# luxS, S-ribosylhomocysteine lyase in Clostridioides difficile

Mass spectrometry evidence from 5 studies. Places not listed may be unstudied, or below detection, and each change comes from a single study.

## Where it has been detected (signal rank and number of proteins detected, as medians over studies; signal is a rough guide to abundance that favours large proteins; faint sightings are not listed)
• cultured cells	rank 470 of 1600 (3 studies, 360 to 850)
• cultured cells (Clostridioides difficile with Agathobacter rectalis)	rank 580 of 1700 (1 study)

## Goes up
• co-culture with Bifidobacterium longum (separated by transwell membrane, 10 h) vs monoculture [Clostridioides difficile ATCC 9689 cells grown in RCM medium in a transwell bottom chamber]: 1.9x (n=4)
• co-culture with Agathobacter rectalis vs mono-culture [Clostridioides difficile 630 grown anaerobically in mGAM medium]: 1.6x (n=4)

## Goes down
• spores vs vegetative cells [spores of Clostridioides difficile 630 vs vegetative cells of Clostridioides difficile 630 grown in culture]: 4x (n=3)